**Felis catus TGM2 (Protein-glutamine gamma-glutamyltransferase 2)**

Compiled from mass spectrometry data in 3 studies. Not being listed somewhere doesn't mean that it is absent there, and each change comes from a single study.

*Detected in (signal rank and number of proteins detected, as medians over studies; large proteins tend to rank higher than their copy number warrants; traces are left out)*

heart: rank 100 of 530 (1 study)
renal cortex: rank 230 of 2600 (1 study)
renal medulla: rank 430 of 2400 (1 study)
blood serum: rank 760 of 1600 (1 study)